== Protein content of rat liver measured by Zeno SWATH DIA [1-257 of 2570] ==

Fresh-frozen rat liver was digested into peptides and analysed by micro-flow liquid chromatography with data-independent acquisition (Zeno SWATH) on a ZenoTOF 7600. The same digest was injected repeatedly as part of a method comparison across rat organs, and proteins were quantified with DIA-NN.

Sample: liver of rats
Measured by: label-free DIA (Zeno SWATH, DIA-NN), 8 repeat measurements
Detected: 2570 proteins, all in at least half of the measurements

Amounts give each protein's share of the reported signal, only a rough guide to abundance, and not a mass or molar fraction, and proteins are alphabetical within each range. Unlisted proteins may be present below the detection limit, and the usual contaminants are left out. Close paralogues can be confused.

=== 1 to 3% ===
Bhmt – Betaine--homocysteine S-methyltransferase 1 [O09171]
Ca3 – Carbonic anhydrase 3 [P14141]

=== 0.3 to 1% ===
Acaa2 – 3-ketoacyl-CoA thiolase, mitochondrial [P13437]
Acsl1 – Long-chain-fatty-acid--CoA ligase 1 [P18163]
Adh1 – Alcohol dehydrogenase 1 [P06757]
Ahcy – Adenosylhomocysteinase [P10760]
Akr1c9 – 3-alpha-hydroxysteroid dehydrogenase [P23457]
Alb – Albumin [P02770]
Aldh2 – Aldehyde dehydrogenase, mitochondrial [P11884]
Aldh6a1 – Methylmalonate-semialdehyde/malonate-semialdehyde dehydrogenase [acylating], mitochondrial [Q02253]
Aldob – Fructose-bisphosphate aldolase B [P00884]
Ass1 – Argininosuccinate synthase [P09034]
Atp5f1a – ATP synthase F(1) complex subunit alpha, mitochondrial [P15999]
Atp5f1b – ATP synthase F(1) complex catalytic subunit beta, mitochondrial [P10719]
Bdh1 – D-beta-hydroxybutyrate dehydrogenase, mitochondrial [P29147]
Calr – Calreticulin [P18418]
Cat – Catalase [P04762]
Ces1d – Carboxylesterase 1D [P16303]
Comt – Catechol O-methyltransferase [P22734]
Cps1 – Carbamoyl-phosphate synthase [ammonia], mitochondrial [P07756]
Cth – Cystathionine gamma-lyase [P18757]
Cyb5a – Cytochrome b5 [P00173]
Dbi – Acyl-CoA-binding protein [P11030]
Eef1a1 – Elongation factor 1-alpha 1 [P62630]
Eef1a2 – Elongation factor 1-alpha 2 [P62632]
Eno1 – Alpha-enolase [P04764]
Etfa – Electron transfer flavoprotein subunit alpha, mitochondrial [P13803]
Fabp1 – Fatty acid-binding protein, liver [P02692]
Glud1 – Glutamate dehydrogenase 1, mitochondrial [P10860]
Gsta1 – Glutathione S-transferase alpha-1 [P00502]
Gsta3 – Glutathione S-transferase alpha-3 [P04904]
Gstm1 – Glutathione S-transferase Mu 1 [P04905]
Gstm2 – Glutathione S-transferase Mu 2 [P08010]
H2ac18 – Histone H2A type 2-A [P0CC09]
H2bc1 – Histone H2B type 1-A [Q00729]
H4c2 – Histone H4 [P62804]
Hadh – Hydroxyacyl-coenzyme A dehydrogenase, mitochondrial [Q9WVK7]
Hbb – Hemoglobin subunit beta-1 [P02091]
Hmgcs2 – Hydroxymethylglutaryl-CoA synthase, mitochondrial [P22791]
Hsp90ab1 – Heat shock protein HSP 90-beta [P34058]
Hspa5 – Endoplasmic reticulum chaperone BiP [P06761]
Hspd1 – 60 kDa heat shock protein, mitochondrial [P63039]
Hspe1 – 10 kDa heat shock protein, mitochondrial [P26772]
Krt18 – Keratin, type I cytoskeletal 18 [Q5BJY9]
Krt8 – Keratin, type II cytoskeletal 8 [Q10758]
Ldha – L-lactate dehydrogenase A chain [P04642]
Mdh2 – Malate dehydrogenase, mitochondrial [P04636]
Mgst1 – Microsomal glutathione S-transferase 1 [P08011]
Mif – Macrophage migration inhibitory factor [P30904]
P4hb – Protein disulfide-isomerase [P04785]
Pah – Phenylalanine-4-hydroxylase [P04176]
Pcbd1 – Pterin-4-alpha-carbinolamine dehydratase [P61459]
Pgrmc1 – Membrane-associated progesterone receptor component 1 [P70580]
Ppia – Peptidyl-prolyl cis-trans isomerase A [P10111]
Prdx1 – Peroxiredoxin-1 [Q63716]
Prdx4 – Peroxiredoxin-4 [Q9Z0V5]
Ptms – Parathymosin [P04550]
Rgn – Regucalcin [Q03336]
Rida – 2-iminobutanoate/2-iminopropanoate deaminase [P52759]
Rplp2 – Large ribosomal subunit protein P2 [P02401]
Scp2 – Sterol carrier protein 2 [P11915]
Sod1 – Superoxide dismutase [Cu-Zn] [P07632]
Sord – Sorbitol dehydrogenase [P27867]
Tf – Serotransferrin [P12346]
Tkt – Transketolase [P50137]
Tst – Thiosulfate sulfurtransferase [P24329]

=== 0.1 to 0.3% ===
A1i3 – Alpha-1-inhibitor 3 [P14046]
Abhd14b – Putative protein-lysine deacylase ABHD14B [Q6DGG1]
Acaa1a – 3-ketoacyl-CoA thiolase A, peroxisomal [P21775]
Acadl – Long-chain specific acyl-CoA dehydrogenase, mitochondrial [P15650]
Acadm – Medium-chain specific acyl-CoA dehydrogenase, mitochondrial [P08503]
Acads – Short-chain specific acyl-CoA dehydrogenase, mitochondrial [P15651]
Acat1 – Acetyl-CoA acetyltransferase, mitochondrial [P17764]
Acta1 – Actin, alpha skeletal muscle [P68136]
Actb/Actg1 – Actin, cytoplasmic 1 [P60711]
Actn4 – Alpha-actinin-4 [Q9QXQ0]
Adk – Adenosine kinase [Q64640]
Ak2 – Adenylate kinase 2, mitochondrial [P29410]
Akr1a1 – Aldo-keto reductase family 1 member A1 [P51635]
Akr1d1 – Aldo-keto reductase family 1 member D1 [P31210]
Akr7a3 – Aldo-keto reductase family 7 member A3 [P38918]
Aldh1a1 – Aldehyde dehydrogenase 1A1 [P51647]
Aldh1l1 – Cytosolic 10-formyltetrahydrofolate dehydrogenase [P28037]
Aldh3a2 – Aldehyde dehydrogenase family 3 member A2 [P30839]
Aldh4a1 – Delta-1-pyrroline-5-carboxylate dehydrogenase, mitochondrial [P0C2X9]
Aldh7a1 – Alpha-aminoadipic semialdehyde dehydrogenase [Q64057]
Aldh9a1 – 4-trimethylaminobutyraldehyde dehydrogenase [Q9JLJ3]
Amacr – Alpha-methylacyl-CoA racemase [P70473]
Apoe – Apolipoprotein E [P02650]
Arg1 – Arginase-1 [P07824]
Atox1 – Copper transport protein ATOX1 [Q9WUC4]
Atp5f1c – ATP synthase F(1) complex subunit gamma, mitochondrial [P35435]
Atp5f1d – ATP synthase F(1) complex subunit delta, mitochondrial [P35434]
Atp5me – ATP synthase F(0) complex subunit e, mitochondrial [P29419]
Atp5pd – ATP synthase peripheral stalk subunit d, mitochondrial [P31399]
Atp5pf – ATP synthase peripheral stalk subunit F6, mitochondrial [P21571]
Atp5po – ATP synthase peripheral stalk subunit OSCP, mitochondrial [Q06647]
Baat – Bile acid-CoA:amino acid N-acyltransferase [Q63276]
Ces1f – Liver carboxylesterase 1F [Q64573]
Chdh – Choline dehydrogenase, mitochondrial [Q6UPE0]
Cox4i1 – Cytochrome c oxidase subunit 4 isoform 1, mitochondrial [P10888]
Cox5a – Cytochrome c oxidase subunit 5A, mitochondrial [P11240]
Cox5b – Cytochrome c oxidase subunit 5B, mitochondrial [P12075]
Cox6c2 – Cytochrome c oxidase subunit 6C-2 [P11951]
Csad – Cysteine sulfinic acid decarboxylase [Q64611]
Cycs – Cytochrome c, somatic [P62898]
Cyp2c11 – Cytochrome P450 2C11 [P08683]
Cyp2d26 – Cytochrome P450 2D26 [P10634]
Ddt – D-dopachrome decarboxylase [P80254]
Decr1 – 2,4-dienoyl-CoA reductase [(3E)-enoyl-CoA-producing], mitochondrial [Q64591]
Dlat – Dihydrolipoyllysine-residue acetyltransferase component of pyruvate dehydrogenase complex, mitochondrial [P08461]
Dld – Dihydrolipoyl dehydrogenase, mitochondrial [Q6P6R2]
Dlst – Dihydrolipoyllysine-residue succinyltransferase component of 2-oxoglutarate dehydrogenase complex, mitochondrial [Q01205]
Dmgdh – Dimethylglycine dehydrogenase, mitochondrial [Q63342]
Echs1 – Enoyl-CoA hydratase, mitochondrial [P14604]
Eci1 – Enoyl-CoA delta isomerase 1, mitochondrial [P23965]
Eci2 – Enoyl-CoA delta isomerase 2 [Q5XIC0]
Eef2 – Elongation factor 2 [P05197]
Ehhadh – Peroxisomal bifunctional enzyme [P07896]
Eif5a – Eukaryotic translation initiation factor 5A-1 [Q3T1J1]
Ephx1 – Epoxide hydrolase 1 [P07687]
Erp29 – Endoplasmic reticulum resident protein 29 [P52555]
Etfb – Electron transfer flavoprotein subunit beta [Q68FU3]
Fah – Fumarylacetoacetase [P25093]
Fau – Small ribosomal subunit protein eS30 [P62864]
Fh – Fumarate hydratase, mitochondrial [P14408]
Gapdh – Glyceraldehyde-3-phosphate dehydrogenase [P04797]
Glul – Glutamine synthetase [P09606]
Gnmt – Glycine N-methyltransferase [P13255]
Got2 – Aspartate aminotransferase, mitochondrial [P00507]
Gpd1 – Glycerol-3-phosphate dehydrogenase [NAD(+)], cytoplasmic [O35077]
Gpx1 – Glutathione peroxidase 1 [P04041]
Gsta2 – Glutathione S-transferase alpha-2 [P04903]
Gstt2 – Glutathione S-transferase theta-2 [P30713]
Gstz1 – Maleylacetoacetate isomerase [P57113]
Gulo – L-gulonolactone oxidase [P10867]
H1-4 – Histone H1.4 [P15865]
H3-3b – Histone H3.3 [P84245]
Hadha – Trifunctional enzyme subunit alpha, mitochondrial [Q64428]
Hadhb – Trifunctional enzyme subunit beta, mitochondrial [Q60587]
Hagh – Hydroxyacylglutathione hydrolase, mitochondrial [O35952]
Hint1 – Adenosine 5'-monophosphoramidase HINT1 [P62959]
Hmgcl – Hydroxymethylglutaryl-CoA lyase, mitochondrial [P97519]
Hnrnpa2b1 – Heterogeneous nuclear ribonucleoproteins A2/B1 [A7VJC2]
Hnrnpa3 – Heterogeneous nuclear ribonucleoprotein A3 [Q6URK4]
Hpd – 4-hydroxyphenylpyruvate dioxygenase [P32755]
Hsd11b1 – 11-beta-hydroxysteroid dehydrogenase 1 [P16232]
Hsd17b10 – 3-hydroxyacyl-CoA dehydrogenase type-2 [O70351]
Hsd17b4 – Peroxisomal multifunctional enzyme type 2 [P97852]
Hsp90b1 – Endoplasmin [Q66HD0]
Hspa8 – Heat shock cognate 71 kDa protein [P63018]
Hspa9 – Stress-70 protein, mitochondrial [P48721]
Idh1 – Isocitrate dehydrogenase [NADP] cytoplasmic [P41562]
Kyat3 – Kynurenine--oxoglutarate transaminase 3 [Q58FK9]
Lap3 – Cytosol aminopeptidase [Q68FS4]
Lman1 – Protein ERGIC-53 [Q62902]
Lrrc59 – Leucine-rich repeat-containing protein 59 [Q5RJR8]
Mat1a – S-adenosylmethionine synthase isoform type-1 [P13444]
Mdh1 – Malate dehydrogenase, cytoplasmic [O88989]
Mpst – 3-mercaptopyruvate sulfurtransferase [P97532]
Mt-co2 – Cytochrome c oxidase subunit 2 [P00406]
Mthfd1 – C-1-tetrahydrofolate synthase, cytoplasmic [P27653]
Myh9 – Myosin-9 [Q62812]
Myl6 – Myosin light polypeptide 6 [Q64119]
Nit2 – Omega-amidase NIT2 [Q497B0]
Nme2 – Nucleoside diphosphate kinase B [P19804]
Oscp1 – Protein OSCP1 [Q4QQS3]
Otc – Ornithine transcarbamylase, mitochondrial [P00481]
P02761 – Major urinary protein
P11517 – Hemoglobin subunit beta-2
Park7 – Parkinson disease protein 7 homolog [O88767]
Pc – Pyruvate carboxylase, mitochondrial [P52873]
Pdia3 – Protein disulfide-isomerase A3 [P11598]
Pdia4 – Protein disulfide-isomerase A4 [P38659]
Pdia6 – Protein disulfide-isomerase A6 [Q63081]
Pebp1 – Phosphatidylethanolamine-binding protein 1 [P31044]
Pecr – Peroxisomal trans-2-enoyl-CoA reductase [Q9WVK3]
Pfn1 – Profilin-1 [P62963]
Pgk1 – Phosphoglycerate kinase 1 [P16617]
Phb1 – Prohibitin 1 [P67779]
Phb2 – Prohibitin-2 [Q5XIH7]
Ppib – Peptidyl-prolyl cis-trans isomerase B [P24368]
Prdx5 – Peroxiredoxin-5, mitochondrial [Q9R063]
Prdx6 – Peroxiredoxin-6 [O35244]
Psme1 – Proteasome activator complex subunit 1 [Q63797]
Pygl – Glycogen phosphorylase, liver form [P09811]
Q00715 – Histone H2B type 1
Qdpr – Dihydropteridine reductase [P11348]
Rdh16 – Retinol dehydrogenase 16 [P50170]
Rpl10 – Large ribosomal subunit protein uL16 [Q6PDV7]
Rpl10a – Large ribosomal subunit protein uL1 [P62907]
Rpl12 – Large ribosomal subunit protein uL11 [P23358]
Rpl13 – Large ribosomal subunit protein eL13 [P41123]
Rpl17 – Large ribosomal subunit protein uL22 [P24049]
Rpl18 – Large ribosomal subunit protein eL18 [P12001]
Rpl22 – Large ribosomal subunit protein eL22 [P47198]
Rpl23a – Large ribosomal subunit protein uL23 [P62752]
Rpl24 – Large ribosomal subunit protein eL24 [P83732]
Rpl26 – Large ribosomal subunit protein uL24 [P12749]
Rpl34 – Large ribosomal subunit protein eL34 [P11250]
Rpl35 – Large ribosomal subunit protein uL29 [P17078]
Rpl38 – Large ribosomal subunit protein eL38 [P63174]
Rpl4 – Large ribosomal subunit protein uL4 [P50878]
Rpl5 – Large ribosomal subunit protein uL18 [P09895]
Rpl6 – Large ribosomal subunit protein eL6 [P21533]
Rpl7a – Large ribosomal subunit protein eL8 [P62425]
Rpl8 – Large ribosomal subunit protein uL2 [P62919]
Rpl9 – Large ribosomal subunit protein uL6 [P17077]
Rps12 – Small ribosomal subunit protein eS12 [P63324]
Rps13 – Small ribosomal subunit protein uS15 [P62278]
Rps15a – Small ribosomal subunit protein uS8 [P62246]
Rps16 – Small ribosomal subunit protein uS9 [P62250]
Rps19 – Small ribosomal subunit protein eS19 [P17074]
Rps2 – Small ribosomal subunit protein uS5 [P27952]
Rps20 – Small ribosomal subunit protein uS10 [P60868]
Rps21 – Small ribosomal subunit protein eS21 [P05765]
Rps25 – Small ribosomal subunit protein eS25 [P62853]
Rps26 – Small ribosomal subunit protein eS26 [P62856]
Rps27a – Ubiquitin-ribosomal protein eS31 fusion protein [P62982]
Rps28 – Small ribosomal subunit protein eS28 [P62859]
Rps3 – Small ribosomal subunit protein uS3 [P62909]
Rps3a – Small ribosomal subunit protein eS1 [P49242]
Rps6 – Small ribosomal subunit protein eS6 [P62755]
Rps8 – Small ribosomal subunit protein eS8 [P62243]
Selenbp1 – Methanethiol oxidase [Q8VIF7]
Slc25a5 – ADP/ATP translocase 2 [Q09073]
Ssr1 – Translocon-associated protein subunit alpha [Q7TPJ0]
Suclg1 – Succinate--CoA ligase [ADP/GDP-forming] subunit alpha, mitochondrial [P13086]
Sult1a1 – Sulfotransferase 1A1 [P17988]
Suox – Sulfite oxidase, mitochondrial [Q07116]
Timm13 – Mitochondrial import inner membrane translocase subunit Tim13 [P62076]
Tmt1b – Thiol S-methyltransferase TMT1B [Q562C4]
Tpi1 – Triosephosphate isomerase [P48500]
Tpm3 – Tropomyosin alpha-3 chain [Q63610]
Trap1 – Heat shock protein 75 kDa, mitochondrial [Q5XHZ0]
Ttr – Transthyretin [P02767]
Tubb4b – Tubulin beta-4B chain [Q6P9T8]
Txn – Thioredoxin [P11232]
Ugt2b – UDP-glucuronosyltransferase 2B2 [P08541]
Ugt2b1 – UDP-glucuronosyltransferase 2B1 [P09875]
Ugt2b15 – UDP-glucuronosyltransferase 2B15 [P36511]
Ugt2b17 – UDP-glucuronosyltransferase 2B17 [P08542]
Uox – Uricase [P09118]
Vcp – Transitional endoplasmic reticulum ATPase [P46462]
Vdac1 – Non-selective voltage-gated ion channel VDAC1 [Q9Z2L0]
Vdac2 – Non-selective voltage-gated ion channel VDAC2 [P81155]
Ywhae – 14-3-3 protein epsilon [P62260]

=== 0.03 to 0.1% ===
Cbs – Cystathionine beta-synthase [P32232]
Cyp2c6 – Cytochrome P450 2C6 [P05178]
Gcsh – Glycine cleavage system H protein, mitochondrial [Q5I0P2]
H2az1 – Histone H2A.Z [P0C0S7]
Pnp – Purine nucleoside phosphorylase [P85973]
Rpl13a – Large ribosomal subunit protein uL13 [P35427]
Rpl31 – Large ribosomal subunit protein eL31 [P62902]
Rpl35a – Large ribosomal subunit protein eL33 [P04646]
Rps4x – Small ribosomal subunit protein eS4 [P62703]
Sult1e1 – Sulfotransferase 1E1 [P52844]

Hepatocyte metabolism dominates: betaine-homocysteine methyltransferase, urea-cycle enzymes carbamoyl-phosphate synthase 1 and argininosuccinate synthase, ketogenic HMG-CoA synthase 2, and many glutathione S-transferases involved in detoxification. Carbonic anhydrase 3 ranks first, and liver fatty-acid-binding protein and aldolase B are also prominent.